## Schizophrenia patient-derived versus healthy control human cerebral organoids: protein changes

Cerebral organoids were grown for 35–40 days from induced pluripotent stem cell lines, each line from a different person. The lines came either from people with idiopathic schizophrenia or from healthy donors screened for mental illness. Organoids model early brain development, which allows neurodevelopmental differences linked to a disorder that usually appears in early adulthood to be studied in patient-derived tissue. Whole organoids from both groups were compared by isobaric-tag proteomics.

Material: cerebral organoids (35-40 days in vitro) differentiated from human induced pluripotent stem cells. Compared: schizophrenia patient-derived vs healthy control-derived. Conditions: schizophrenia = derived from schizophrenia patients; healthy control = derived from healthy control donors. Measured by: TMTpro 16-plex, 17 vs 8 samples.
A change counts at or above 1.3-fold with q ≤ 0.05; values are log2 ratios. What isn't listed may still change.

Of 3353 proteins tested, 15 were higher and 64 lower in “schizophrenia” than in “healthy control”.

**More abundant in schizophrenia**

| gene | description | log2 fold change | q |
| --- | --- | --- | --- |
| PODXL | Podocalyxin | +0.9 | 0.02 |
| KRT18/KRT35 | Keratin, type I cytoskeletal 18 | +0.9 | 0.02 |
| NHERF1 | Na(+)/H(+) exchange regulatory cofactor NHE-RF1 | +0.7 | 0.05 |
| SERPINB9/SERPINB8/SERPINI2 | Serpin B9 | +0.7 | 0.05 |
| URB1 | Nucleolar pre-ribosomal-associated protein 1 | +0.6 | 0.04 |
| AGPAT4 | 1-acyl-sn-glycerol-3-phosphate acyltransferase delta | +0.6 | 0.02 |
| DSP | Desmoplakin | +0.6 | 0.02 |
| SNAP23 | Synaptosomal-associated protein 23 | +0.6 | 0.02 |
| TJP2 | Tight junction protein 2 | +0.5 | 0.02 |
| ARID3A | AT-rich interactive domain-containing protein 3A | +0.5 | 0.02 |
| PDLIM1 | PDZ and LIM domain protein 1 | +0.5 | 0.02 |
| ADI1 | Acireductone dioxygenase | +0.4 | 0.04 |
| JUP | Junction plakoglobin | +0.4 | 0.02 |
| PPIC | Peptidyl-prolyl cis-trans isomerase C | +0.4 | 0.02 |
| MYH14 | Myosin-14 | +0.4 | 0.02 |

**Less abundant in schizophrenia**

| gene | description | log2 fold change | q |
| --- | --- | --- | --- |
| EEF1A2 | Elongation factor 1-alpha 2 | -1.3 | 0.02 |
| GAP43 | Neuromodulin | -1.2 | 0.04 |
| FABP7 | Fatty acid-binding protein, brain | -0.9 | 0.03 |
| TUBB3 | Tubulin beta-3 chain | -0.9 | 0.02 |
| SV2A | Synaptic vesicle glycoprotein 2A | -0.9 | 0.02 |
| MAP2 | Microtubule-associated protein 2 | -0.9 | 0.02 |
| NCAM1 | Neural cell adhesion molecule 1 | -0.8 | 0.02 |
| ATP1A3/ATP4A | Sodium/potassium-transporting ATPase subunit alpha-3 | -0.8 | 0.02 |
| INA | Alpha-internexin | -0.8 | 0.04 |
| CRMP1 | Dihydropyrimidinase-related protein 1 | -0.8 | 0.02 |
| TUBB2B | Tubulin beta-2B chain | -0.8 | 0.02 |
| PEA15 | Astrocytic phosphoprotein PEA-15 | -0.8 | 0.02 |
| ATAT1 | Alpha-tubulin N-acetyltransferase 1 | -0.7 | 0.02 |
| PTN | Pleiotrophin | -0.7 | 0.04 |
| CALM3/CALM2/CALM1 | Calmodulin-3 | -0.7 | 0.02 |
| RAB6B | Ras-related protein Rab-6B | -0.7 | 0.02 |
| IGFBP5 | Insulin-like growth factor-binding protein 5 | -0.7 | 0.03 |
| ENO2 | Gamma-enolase | -0.7 | 0.02 |
| FHL1 | Four and a half LIM domains protein 1 | -0.7 | 0.02 |
| CRIP2 | Cysteine-rich protein 2 | -0.7 | 0.03 |
| BASP1 | Brain acid soluble protein 1 | -0.7 | 0.02 |
| TUBB4A | Tubulin beta-4A chain | -0.7 | 0.02 |
| NCALD | Neurocalcin-delta | -0.7 | 0.02 |
| SEPTIN3 | Neuronal-specific septin-3 | -0.7 | 0.02 |
| TAGLN3 | Transgelin-3 | -0.7 | 0.02 |
| GPC2 | Glypican-2 | -0.6 | 0.02 |
| DCX | Neuronal migration protein doublecortin | -0.6 | 0.02 |
| RUFY3 | Protein RUFY3 | -0.6 | 0.03 |
| TUBA1A/TUBA3E | Tubulin alpha-1A chain | -0.6 | 0.02 |
| PRKAR2B | cAMP-dependent protein kinase type II-beta regulatory subunit | -0.6 | 0.04 |
| DPYSL3 | Dihydropyrimidinase-related protein 3 | -0.6 | 0.03 |
| GDI1 | Rab GDP dissociation inhibitor alpha | -0.6 | 0.02 |
| SNCA/SNCB | Alpha-synuclein | -0.6 | 0.04 |
| MYEF2 | Myelin expression factor 2 | -0.5 | 0.03 |
| TUBB4B | Tubulin beta-4B chain | -0.5 | 0.02 |
| DPYSL2 | Dihydropyrimidinase-related protein 2 | -0.5 | 0.02 |
| RTN1 | Reticulon-1 | -0.5 | 0.03 |
| SCRN1 | Secernin-1 | -0.5 | 0.02 |
| HSDL1 | Inactive hydroxysteroid dehydrogenase-like protein 1 | -0.5 | 0.02 |
| KIF5C | Kinesin heavy chain isoform 5C | -0.5 | 0.02 |
| HDGFL3 | Hepatoma-derived growth factor-related protein 3 | -0.5 | 0.02 |
| FYN | Tyrosine-protein kinase Fyn | -0.5 | 0.04 |
| PALM | Paralemmin-1 | -0.5 | 0.02 |
| DCLK2 | Serine/threonine-protein kinase DCLK2 | -0.5 | 0.02 |
| NES | Nestin | -0.5 | 0.05 |
| MAP1B/MAP1A | Microtubule-associated protein 1B | -0.5 | 0.05 |
| HP1BP3 | Heterochromatin protein 1-binding protein 3 | -0.5 | 0.03 |
| MAP1LC3B/MAP1LC3B2 | Microtubule-associated protein 1 light chain 3 beta | -0.4 | 0.03 |
| PGM2L1 | Glucose 1,6-bisphosphate synthase | -0.4 | 0.03 |
| EMILIN1 | EMILIN-1 | -0.4 | 0.04 |
| H3-7 | Histone H3-7 | -0.4 | 0.02 |
| SFN | 14-3-3 protein sigma | -0.4 | 0.02 |
| GPC1 | Glypican-1 | -0.4 | 0.02 |
| STXBP1 | Syntaxin-binding protein 1 | -0.4 | 0.05 |
| SGTA | Small glutamine-rich tetratricopeptide repeat-containing protein alpha | -0.4 | 0.02 |
| GNB1 | Guanine nucleotide-binding protein G(I)/G(S)/G(T) subunit beta-1 | -0.4 | 0.02 |
| GDPD1 | Lysophospholipase D GDPD1 | -0.4 | 0.02 |
| VIM/NEFH | Vimentin | -0.4 | 0.05 |
| ELAVL4/ELAVL2 | ELAV-like protein 4 | -0.4 | 0.03 |
| ACTC1/ACTA2/ACTG2 | Actin, alpha cardiac muscle 1 | -0.4 | 0.04 |
| DDAH2 | Putative hydrolase DDAH2 | -0.4 | 0.02 |
| YWHAG | 14-3-3 protein gamma | -0.4 | 0.02 |
| PPP1R9B | Neurabin-2 | -0.4 | 0.03 |
| L1CAM | Neural cell adhesion molecule L1 | -0.4 | 0.05 |

Most lower proteins in patient-derived organoids are markers of young neurons and their axons and synapses, including GAP43, TUBB3, MAP2, DCX, INA, NCAM1, SV2A and ENO2. This pattern is consistent with fewer or less mature neurons. The higher proteins include the schizophrenia GWAS gene product podocalyxin, along with epithelial and junctional proteins such as KRT18, desmoplakin, plakoglobin and TJP2, pointing to a shift in cell-type composition. Organoids also vary between lines and batches, so some differences may reflect line-to-line variability in differentiation.